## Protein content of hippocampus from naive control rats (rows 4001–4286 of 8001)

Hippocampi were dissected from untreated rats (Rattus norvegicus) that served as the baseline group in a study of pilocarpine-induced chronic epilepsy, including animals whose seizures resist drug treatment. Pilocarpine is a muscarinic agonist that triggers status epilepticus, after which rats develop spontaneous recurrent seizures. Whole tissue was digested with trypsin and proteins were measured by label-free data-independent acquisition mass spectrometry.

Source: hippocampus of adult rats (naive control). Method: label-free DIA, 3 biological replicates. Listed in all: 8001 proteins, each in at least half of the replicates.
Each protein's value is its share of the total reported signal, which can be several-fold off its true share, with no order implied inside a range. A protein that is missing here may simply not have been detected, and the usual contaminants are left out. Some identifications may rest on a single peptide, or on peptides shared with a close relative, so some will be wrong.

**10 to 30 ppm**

| gene | accession | description |
| --- | --- | --- |
| A1m | Q63041 | Alpha-1-macroglobulin |
| Abca8a | D3ZCF8 | ATP-binding cassette, subfamily A (ABC1), member 8a |
| Abcb9 | Q9QYJ4 | ABC-type oligopeptide transporter ABCB9 |
| Abcd2 | Q9QY44 | ATP-binding cassette sub-family D member 2 |
| Acadsb | P70584 | Short/branched chain specific acyl-CoA dehydrogenase, mitochondrial |
| Acbd3 | Q7TNY6 | Golgi resident protein GCP60 |
| Acot1 | O88267 | Acyl-coenzyme A thioesterase 1 |
| Acp2 | P20611 | Lysosomal acid phosphatase |
| Acsl4 | O35547 | Long-chain-fatty-acid--CoA ligase 4 |
| Acvr2a | P38444 | Activin receptor type-2A |
| Adcy2 | P26769 | Adenylate cyclase type 2 |
| Adcy8 | P40146 | Adenylate cyclase type 8 |
| Afg1l | Q32PX9 | AFG1-like ATPase |
| Aga | P30919 | N(4)-(Beta-N-acetylglucosaminyl)-L-asparaginase |
| Aktip | Q5FVH4 | AKT-interacting protein |
| Alpl | P08289 | Alkaline phosphatase, tissue-nonspecific isozyme |
| Amacr | P70473 | Alpha-methylacyl-CoA racemase |
| Amfr | A0A0G2K437 | E3 ubiquitin-protein ligase AMFR |
| Ankrd49 | B1WC29 | Ankrd49 protein |
| Arih2 | A6I373 | E3 ubiquitin-protein ligase ARIH2 |
| Atg16l1 | A0A0G2K9U6 | Autophagy-related protein 16-1 |
| Bax | Q63690 | Apoptosis regulator BAX |
| Bbs7 | A0A8I5ZN21 | Bardet-Biedl syndrome 7 |
| Becn1 | Q91XJ1 | Beclin-1 |
| Bloc1s2 | Q32WR5 | Biogenesis of lysosome-related organelles complex-1 subunit 2 |
| C10h17orf75 | D3ZEJ9 | Similar to human chromosome 17 open reading frame 75 |
| C9h2orf69 | A6IP35 | Similar to CG31122-PA (Predicted) |
| Ca1 | B0BNN3 | Carbonic anhydrase 1 |
| Cables2 | A0A8I6A922 | Cdk5 and Abl enzyme substrate 2 |
| Cavin3 | Q9Z1H9 | Caveolae-associated protein 3 |
| Cbarp | F1MAS1 | CACN subunit beta associated regulatory protein |
| Cbr4 | Q7TS56 | 3-oxoacyl-[acyl-carrier-protein] reductase |
| Cbx1 | A0A8I5ZM96 | Chromobox 1 |
| Ccdc88a | A0A8I5ZW24 | Coiled coil domain containing 88A |
| Ccdc92 | A6J0X7 | RCG21703, isoform CRA_a |
| Cdc16 | Q4V884 | CDC16 cell division cycle 16 homolog (S. cerevisiae) |
| Cdk16 | Q63686 | Cyclin-dependent kinase 16 |
| Cdk5r2 | A6JVW4 | Cyclin-dependent kinase 5 activator |
| Cdk5rap3 | Q9JLH7 | CDK5 regulatory subunit-associated protein 3 |
| Cdkn1b | F7EXK3 | Cyclin-dependent kinase inhibitor 1B |
| Cfap298 | Q5U3Z0 | Cilia- and flagella-associated protein 298 |
| Cfap36 | Q4V8E4 | Cilia- and flagella-associated protein 36 |
| Cfap418 | Q6AY71 | Cilia- and flagella-associated protein 418 |
| Cfb | A0A096MKF9 | Complement C2 |
| Cfdp1 | Q75UQ2 | Craniofacial development protein 1 |
| Chmp1b | A6IXT6 | RCG46841 |
| Chtopl1 | A6IM41 | RCG29880 |
| Clcn4 | P51794 | H(+)/Cl(-) exchange transporter 4 |
| Clic1 | Q6MG61 | Chloride intracellular channel protein 1 |
| Clip3 | A6J9W1 | Similar to CLIP-170-related protein (Predicted) |
| Cnot3 | D3ZUV9 | CCR4-NOT transcription complex, subunit 3 |
| Cnr1 | P20272 | Cannabinoid receptor 1 |
| Cog7 | Q3T1G7 | Conserved oligomeric Golgi complex subunit 7 |
| Col1a2 | P02466 | Collagen alpha-2(I) chain |
| Coq8b | Q6AY19 | Atypical kinase COQ8B, mitochondrial |
| Cpox | Q3B7D0 | Oxygen-dependent coproporphyrinogen-III oxidase, mitochondrial |
| Cptp | Q5XIS2 | Ceramide-1-phosphate transfer protein |
| Cr1l | Q63135 | Complement component receptor 1-like protein |
| Crabp1 | P62966 | Cellular retinoic acid-binding protein 1 |
| Csmd2 | A0A0G2K6F2 | CUB and Sushi multiple domains 2 |
| Ctps1 | A0A8I5ZZ52 | CTP synthase |
| Ctps2 | Q5U2N0 | CTP synthase 2 |
| Cybc1 | Q6AYA6 | Cytochrome b-245 chaperone 1 |
| Dars2 | Q3KRD0 | Aspartate--tRNA ligase, mitochondrial |
| Dcaf7 | A6HJZ8 | DDB1- and CUL4-associated factor 7 |
| Ddrgk1 | A6HQA5 | DDRGK domain-containing protein 1 |
| Ddx23 | A6KC96 | Probable ATP-dependent RNA helicase DDX23 |
| Dhrs4 | Q8VID1 | Dehydrogenase/reductase SDR family member 4 |
| Diaph2 | A0A8I5ZLR9 | Diaphanous-related formin 2 |
| Dido1 | A0A8I5ZXE0 | Death-inducer obliterator 1 |
| Dis3l | Q5U2P0 | DIS3-like exonuclease 1 |
| Dnajc16 | Q5FVM7 | DnaJ homolog subfamily C member 16 |
| Dock7 | A0A0G2K3H2 | Dedicator of cytokinesis 7 |
| Dr1 | Q5XI68 | Protein Dr1 |
| Drap1 | A0JPP1 | Dr1-associated corepressor |
| Dtnb | P84060 | Dystrobrevin beta |
| Efr3a | A0A8I6ADR8 | EFR3 homolog A |
| Eif2ak2 | Q63184 | Interferon-induced, double-stranded RNA-activated protein kinase |
| Eif2b3 | P70541 | Translation initiation factor eIF2B subunit gamma |
| Eif2b5 | Q64350 | Translation initiation factor eIF2B subunit epsilon |
| Elac2 | Q8CGS5 | Zinc phosphodiesterase ELAC protein 2 |
| Elmo1 | A6KN57 | Engulfment and cell motility 1, ced-12 homolog (C. elegans) (Predicted), isoform CRA_a |
| Endog | A6JTV7 | Endonuclease |
| Eno3 | A6HG89 | Beta-enolase |
| Entpd1 | P97687 | Ectonucleoside triphosphate diphosphohydrolase 1 |
| Entpd3 | A0A0G2K5S7 | Ectonucleoside triphosphate diphosphohydrolase 3 |
| Epb41l5 | Q5FVG2 | Band 4.1-like protein 5 |
| Erap1 | Q9JJ22 | Endoplasmic reticulum aminopeptidase 1 |
| Exd2 | B2GUW4 | Exonuclease 3'-5' domain-containing protein 2 |
| Exoc6b | A0A0G2JYR1 | Exocyst complex component |
| Fam171a1 | A0A8I6AEW7 | Family with sequence similarity 171, member A1 |
| Fam234a | Q5M7W6 | Protein FAM234A |
| Fars2 | Q6AYQ3 | Phenylalanine--tRNA ligase, mitochondrial |
| Fat2 | O88277 | Protocadherin Fat 2 |
| Fcho2 | D3ZYR1 | F-BAR domain only protein 2 |
| Fhip1b | A0A8I5ZMH3 | FHF complex subunit HOOK-interacting protein 1B |
| Fmod | P50609 | Fibromodulin |
| Ggct | A6K0W3 | Gamma-glutamylcyclotransferase |
| Ggps1 | Q6F596 | Geranylgeranyl pyrophosphate synthase |
| Gnpat | Q9ES71 | Dihydroxyacetone phosphate acyltransferase |
| Gtf2f1 | Q6AY96 | General transcription factor IIF subunit 1 |
| Gtf2i | Q5U2Y1 | General transcription factor II-I |
| Hacl1 | Q8CHM7 | 2-hydroxyacyl-CoA lyase 1 |
| Hax1 | Q7TSE9 | HCLS1-associated protein X-1 |
| Hdac4 | Q99P99 | Histone deacetylase 4 |
| Hikeshi | Q5M808 | Protein Hikeshi |
| Hs2st1 | A6HW92 | Heparan sulfate 2-O-sulfotransferase 1 |
| Hs3st2 | Q80W66 | Heparan sulfate glucosamine 3-O-sulfotransferase 2 |
| Hsd11b1 | P16232 | 11-beta-hydroxysteroid dehydrogenase 1 |
| Idi1 | O35760 | Isopentenyl-diphosphate Delta-isomerase 1 |
| Il1rapl1 | P59824 | Interleukin-1 receptor accessory protein-like 1 |
| Impdh1 | D3ZLZ7 | Inosine-5'-monophosphate dehydrogenase 1 |
| Inpp5f | A0A8I5ZLP4 | Inositol polyphosphate-5-phosphatase F |
| Inpp5k | A0A0G2K2Z2 | Inositol polyphosphate-5-phosphatase K |
| Iqgap2 | A0A8I6AM38 | IQ motif containing GTPase activating protein 2 |
| Itga7 | Q63258 | Integrin alpha-7 |
| Jph3 | A6IZQ1 | Junctophilin |
| Kdm4b | A0A0G2JXG2 | [histone H3]-trimethyl-L-lysine(9) demethylase |
| Kiaa0930 | A0A8L2QM38 | KIAA0930 homolog |
| Klc4 | Q5PQM2 | Kinesin light chain 4 |
| Klhl11 | A6HJ36 | Kelch-like protein 11 |
| Klhl20 | D3Z8N4 | Kelch-like protein 20 |
| Kpna6 | A0A0G2JZS1 | Importin subunit alpha |
| Ksr2 | A0A8I5Y9T2 |  |
| Lactb2 | Q561R9 | Endoribonuclease LACTB2 |
| Lgi4 | A0A8I5ZQZ4 | Leucine-rich repeat LGI family, member 4 |
| Lmbrd1 | Q6AZ61 | Lysosomal cobalamin transport escort protein LMBD1 |
| Lpar1 | P61794 | Lysophosphatidic acid receptor 1 |
| Lrp1b | A0A8I6AQY2 |  |
| Lrrtm4 | B4F7C5 | Leucine-rich repeat transmembrane neuronal protein 4 |
| Ltv1 | Q68FR7 | Protein LTV1 homolog |
| Luc7l2 | B2RYP6 | RNA-binding protein Luc7-like |
| Lysmd2 | A0A8J8XSR6 | LysM and putative peptidoglycan-binding domain-containing protein 2 |
| Maea | Q5RKJ1 | E3 ubiquitin-protein transferase MAEA |
| Man2b1 | F7FG85 | Alpha-mannosidase |
| Map4k4 | A0A8I5ZLV4 | non-specific serine/threonine protein kinase |
| Map7 | F1MA82 | Microtubule-associated protein 7 |
| Marchf5 | B0BNF6 | E3 ubiquitin-protein ligase MARCHF5 |
| Mast1 | Q810W7 | Microtubule-associated serine/threonine-protein kinase 1 |
| Mcam | Q9EPF2 | Cell surface glycoprotein MUC18 |
| Mef2c | A0A096MJY4 | Myocyte-specific enhancer factor 2C |
| Megf9 | A6J807 | Multiple epidermal growth factor-like domains protein 9 |
| Metap1 | A6HW35 | Methionine aminopeptidase |
| Mettl27 | A0A8I5ZPD6 | Methyltransferase like 27 |
| Mief1 | Q5XIS8 | Mitochondrial dynamics protein MID51 |
| Mios | D3Z9C0 | Meiosis regulator for oocyte development |
| Mms19 | M0R6T4 | MMS19 nucleotide excision repair protein |
| Mrpl24 | Q66H47 | Large ribosomal subunit protein uL24m |
| Mrpl53 | B2RYW4 | Large ribosomal subunit protein mL53 |
| Mrps35 | A6IN39 | Mitochondrial ribosomal protein S35 (Predicted) |
| Mrps5 | A0A0G2K591 | Small ribosomal subunit protein uS5m |
| Mt-atp6 | P05504 | ATP synthase F(0) complex subunit a |
| Mta2 | B2GV01 | Metastasis-associated gene family, member 2 |
| Mtcl1 | A0A8I6AVZ7 | Microtubule crosslinking factor 1 |
| Mtmr7 | A0A0G2K1P1 | Myotubularin related protein 7 |
| Mtres1 | M0R7R2 | Mitochondrial transcription rescue factor 1 |
| Mvd | Q62967 | Diphosphomevalonate decarboxylase |
| Mylk | A0A8I6A5J5 | Myosin light chain kinase, smooth muscle |
| Naa20 | A0A8I6AUK2 | N-alpha-acetyltransferase 20 |
| Naa35 | Q6DKG0 | N-alpha-acetyltransferase 35, NatC auxiliary subunit |
| Nap1l5 | Q5PPG6 | Nucleosome assembly protein 1-like 5 |
| Napepld | Q769K2 | N-acyl-phosphatidylethanolamine-hydrolyzing phospholipase D |
| Nav3 | A0A0G2JZB7 | Neuron navigator 3 |
| Ncoa7 | A0A8I5XVX5 | Nuclear receptor coactivator 7 |
| Ndufa3-ps3 | M0RB63 | NADH dehydrogenase [ubiquinone] 1 alpha subcomplex subunit 3 |
| Ndufaf3 | O08776 | NADH dehydrogenase [ubiquinone] 1 alpha subcomplex assembly factor 3 |
| Nipal3 | A0A8I5YC77 | NIPA-like domain containing 3 |
| Nop58 | Q9QZ86 | Nucleolar protein 58 |
| Nucb2 | Q9JI85 | Nucleobindin-2 |
| Nup214 | D4ACK1 | Nucleoporin 214 |
| Oplah | P97608 | 5-oxoprolinase |
| Osbpl2 | A0A0G2K9B7 | Oxysterol-binding protein |
| Osgep | Q9WVS2 | tRNA N6-adenosine threonylcarbamoyltransferase |
| Pabpc1l2b | A0A8I5ZSJ2 | Poly(A) binding protein, cytoplasmic 1-like 2A |
| Pals1 | B4F7E7 | Protein PALS1 |
| Papss2 | B5DFH4 | 3'-phosphoadenosine 5'-phosphosulfate synthase 2 |
| Pcdhgc5 | A0A8I5ZRY5 |  |
| Pcm1 | A0A0G2K0X1 | Pericentriolar material 1 |
| Pdcl | Q63737 | Phosducin-like protein |
| Pdlim4 | P36202 | PDZ and LIM domain protein 4 |
| Peak1 | A6J4Q8 | Inactive tyrosine-protein kinase PEAK1 |
| Phc3 | A0A0G2K2B0 | Polyhomeotic homolog 3 |
| Phkg1 | P13286 | Phosphorylase b kinase gamma catalytic chain, skeletal muscle/heart isoform |
| Pikfyve | A0A8I5YBG1 | 1-phosphatidylinositol 3-phosphate 5-kinase |
| Pip4p2 | Q4V888 | Type 2 phosphatidylinositol 4,5-bisphosphate 4-phosphatase |
| Plcd3 | A0A8I6AGE0 | Phosphoinositide phospholipase C |
| Plekho1 | Q5BJM5 | Pleckstrin homology domain-containing family O member 1 |
| Ppip5k1 | P0C644 | Inositol hexakisphosphate and diphosphoinositol-pentakisphosphate kinase 1 |
| Ppp1r12c | A0A0G2K4R1 | Protein phosphatase 1 regulatory subunit |
| Ppp2r2c | P97888 | Serine/threonine-protein phosphatase 2A 55 kDa regulatory subunit B gamma isoform |
| Ppp3cc | A0A0G2K820 | Serine/threonine-protein phosphatase |
| Ppp6r1 | A6KNM6 | SAPS domain family, member 1 (Predicted) |
| Prr3 | Q6MG07 | Proline-rich protein 3 |
| Prrc2c | A0A8I6G6W8 | Proline-rich coiled-coil 2C |
| Psd2 | A6J301 | Pleckstrin and Sec7 domain containing 2 (Predicted) |
| Ptgs2 | P35355 | Prostaglandin G/H synthase 2 |
| Ptprg | A0A0G2K561 | protein-tyrosine-phosphatase |
| Ptrhd1 | A6HAH5 | peptidyl-tRNA hydrolase |
| Rae1 | Q3SWS8 | mRNA export factor |
| Raph1 | A0A8I5ZL54 | Ras association (RalGDS/AF-6) and pleckstrin homology domains 1 |
| Rasgef1a | A0A8I6G621 | RasGEF domain family, member 1A |
| Rbm4b | Q64LC9 | RNA-binding protein 4B |
| Rbp1 | P02696 | Retinol-binding protein 1 |
| rCG_53689 | A6JAE4 | RCG53689 |
| Reps2 | A0A8I6AED1 | RALBP1 associated Eps domain containing 2 |
| Retreg2 | Q3MHU5 | Reticulophagy regulator 2 |
| Rfk | A0A8I6GJU4 | Riboflavin kinase |
| RGD1562351_predicted | A6K227 | Similar to chromosome 7 open reading frame 23 (Predicted), isoform CRA_a |
| RGD1562969_predicted | A6HKI6 | Protein tweety homolog |
| RGD1563568_predicted | A6JMT0 | Similar to serine/threonine protein kinase MST4a (Predicted), isoform CRA_b |
| Rims3 | Q9JIR3 | Regulating synaptic membrane exocytosis protein 3 |
| Rin1 | P97680 | Ras and Rab interactor 1 |
| Ripor1 | Q4FZU8 | Rho family-interacting cell polarization regulator 1 |
| Rmdn1 | Q4G069 | Regulator of microtubule dynamics protein 1 |
| Rnf123 | D3ZXK7 | E3 ubiquitin-protein ligase RNF123 |
| Rnf141 | Q6IV57 | RING finger protein 141 |
| Rps6ka5 | A0A8I6A7D1 | Ribosomal protein S6 kinase |
| RT1.Alu | Q95577 | Major histocompatibility complex class I |
| Rwdd4 | Q569B7 | RWD domain-containing protein 4 |
| Scd2 | Q6P7B9 | Stearoyl-CoA desaturase 2 |
| Sec24a | A6HE75 | SEC24 related gene family, member A (S. cerevisiae) (Predicted) |
| Sec62 | A0A8I6A8V9 | Translocation protein SEC62 |
| Seh1l | A0A8I6GIZ4 | Nucleoporin SEH1 |
| Selenot | Q1H5H1 | Thioredoxin reductase-like selenoprotein T |
| Sema4a | A6J676 | Semaphorin-4A |
| Serpinb9 | A0A8I6AGW0 | RCG43931 |
| Sf3b6 | A0A8I6AFT8 | Splicing factor 3B subunit 6 |
| Sidt1 | Q6Q3F5 | SID1 transmembrane family member 1 |
| Slc4a1ap | A0A8I6A1K0 | Solute carrier family 4 member 1 adaptor protein |
| Slc4a8 | Q6RVG2 | Electroneutral sodium bicarbonate exchanger 1 |
| Slmap | P0C219 | Sarcolemmal membrane-associated protein |
| Sltm | A0A0G2K904 | SAFB-like transcription modulator |
| Smarca4 | Q8K1P7 | SWI/SNF-related matrix-associated actin-dependent regulator of chromatin subfamily A member 4 |
| Smc3 | P97690 | Structural maintenance of chromosomes protein 3 |
| Smcr8 | D3ZJR6 | SMCR8-C9orf72 complex subunit |
| Smim26 | A6K766 | RGD1566320 (Predicted) |
| Snrpb2 | A0A8I6GAM2 | Small nuclear ribonucleoprotein polypeptide B2 |
| Snrpc | D3ZCL3 | U1 small nuclear ribonucleoprotein C |
| Spast | B2RYN7 | Spastin |
| Spryd7 | Q5M7T2 | SPRY domain-containing protein 7 |
| Srp9 | A6JGK9 | Signal recognition particle 9 kDa protein |
| Stard7 | A0A8I6ATX5 | StAR-related lipid transfer protein 7, mitochondrial |
| Stat3 | P52631 | Signal transducer and activator of transcription 3 |
| Stim2 | A0A8I6A6S4 | Stromal interaction molecule 2 |
| Stk38l | A4GW50 | non-specific serine/threonine protein kinase |
| Stmn3 | Q9JHU6 | Stathmin-3 |
| Stmn4 | P63043 | Stathmin-4 |
| Sv2c | Q9Z2I6 | Synaptic vesicle glycoprotein 2C |
| Synm | A6JBT8 | RCG24674, isoform CRA_b |
| Syt11 | O08835 | Synaptotagmin-11 |
| Tes | Q2LAP6 | Testin |
| Timm21 | Q5U2X7 | Mitochondrial import inner membrane translocase subunit Tim21 |
| Timm8b | P62078 | Mitochondrial import inner membrane translocase subunit Tim8 B |
| Tle5 | P63003 | TLE family member 5 |
| Tmem259 | F1LPC5 | Transmembrane protein 259 |
| Tmem38a | A6ZIQ8 | Trimeric intracellular cation channel type A |
| Tmub1 | Q53AQ4 | Transmembrane and ubiquitin-like domain-containing protein 1 |
| Tns1 | F1LN42 | Tensin 1 |
| Tubg2 | A0A8I6A5N2 | Tubulin gamma chain |
| Ubap2 | A0A0G2JYD1 | Ubiquitin-associated protein 2 |
| Ube2a | A0A0G2K8F7 | Ubiquitin-conjugating enzyme E2A |
| Ube2j1 | A6IIK5 | Ubiquitin-conjugating enzyme E2 J1 |
| Ubl7 | Q6AY24 | Ubiquitin-like protein 7 |
| Ublcp1 | Q5FWT7 | Ubiquitin-like domain-containing CTD phosphatase 1 |
| Ubr3 | D4A7F0 | E3 ubiquitin-protein ligase |
| Ubtd2 | A0A8I5ZW20 |  |
| Uck1 | A6JU46 | Uridine-cytidine kinase |
| Ulk1 | A0A8I6GA79 |  |
| Uqcc4 | A6HD03 | RGD1565784 (Predicted) |
| Usp31 | D3ZU27 | ubiquitinyl hydrolase 1 |
| Usp35 | F1M8S4 | ubiquitinyl hydrolase 1 |
| Usp4 | B2GUZ1 | Ubiquitin carboxyl-terminal hydrolase 4 |
| Vars2 | Q6MG21 | Valine--tRNA ligase, mitochondrial |
| Vcam1 | P29534 | Vascular cell adhesion protein 1 |
| Wasf2 | Q5FWU0 | Wiskott-Aldrich syndrome protein family member |
| Washc2c | A0A8I5ZQB3 | WASH complex subunit 2C |
| Washc4 | D4A7I6 | WASH complex subunit 4 |
| Washc5 | F1M1B3 | WASH complex subunit 5 |
| Wnk3 | A0A1W2Q671 | Serine/threonine-protein kinase WNK3 |
| Wrnip1 | Q8CG07 | ATPase WRNIP1 |
| Xpc | D4A3D8 | XPC complex subunit, DNA damage recognition and repair factor |
| Xrn2 | A0A8I5ZUU8 | 5'-3' exoribonuclease |
| Ylpm1 | P0CB49 | YLP motif-containing protein 1 |
| Zbtb16 | F7EQW2 | Promyelocytic leukemia zinc finger protein |
| Zc3h18 | Q6TQE1 | Zinc finger CCCH domain-containing protein 18 |
| Zfp326 | A0A096MKE5 | DBIRD complex subunit ZNF326 |